## AATP2, ADP,ATP carrier protein 2, chloroplastic, Arabidopsis thaliana

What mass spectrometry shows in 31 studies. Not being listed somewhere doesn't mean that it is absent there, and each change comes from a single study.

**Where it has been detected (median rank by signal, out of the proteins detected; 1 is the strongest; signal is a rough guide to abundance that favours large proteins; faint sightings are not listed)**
  cultured cells	rank 440 of 5100 (2 studies, 210 to 670)
  cell suspension culture	rank 860 of 4800 (1 study)
  root	rank 1000 of 5700 (6 studies, 240 to 4300)
  rosette	rank 1100 of 3800 (3 studies, 600 to 1400)
  shoot	rank 1600 of 6000 (3 studies, 240 to 1700)
  seedling	rank 1400 of 3800 (13 studies, middle half 1200 to 1900)
  seed	rank 2200 of 7800 (1 study)
  seedling (Arabidopsis thaliana with Actinacidiphila bryophytorum)	rank 1300 of 2400 (1 study)
  seedling (Arabidopsis thaliana with Actinacidiphila cocklensis)	rank 1400 of 2400 (1 study)
  leaf	rank 1800 of 3100 (1 study)
  whole plant	rank 2400 of 4800 (4 studies, 500 to 6300)

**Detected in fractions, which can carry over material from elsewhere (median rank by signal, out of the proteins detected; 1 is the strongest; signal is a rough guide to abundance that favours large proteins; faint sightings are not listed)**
  inflorescence, nuclei-enriched extract	rank 610 of 3200 (1 study)
  root, plasma membrane	rank 940 of 4800 (1 study)

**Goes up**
  8 h high light vs normal light, in deg1 mutant, in leaves of 5-week-old Arabidopsis thaliana Col-0 plants: 2× (n=4)
  clpc1 mutant vs wild type, in seedlings of Arabidopsis thaliana Col-0: 4.4× (n=3)
  gun1-101 clpc1 double mutant (20 days) vs wild type (11 days), in seedlings of Arabidopsis thaliana Col-0: 3.7× (n=3)
  proUBQ10::sfGFP-MfnG (OMY-producing) vs wild type, in shoots of 14-day-old Arabidopsis thaliana seedlings grown on MS Gelzan plates: 3.5× (n=3)

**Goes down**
  cycloheximide (24 h) vs no cycloheximide (24 h), wild type, in 15-day-old Arabidopsis thaliana Col-0 seedlings grown on MS agar with 1% sucrose: 2× (n=5)
  carbon starvation vs control with carbon, in Arabidopsis thaliana Col-0 plants: 3.9× (n=4)
  carbon starvation vs control with carbon, in atg5 knockout, in Arabidopsis thaliana plants: 4.6× (n=4)
  carbon starvation vs control with carbon, in atg7 knockout, in Arabidopsis thaliana plants: 2.6× (n=4)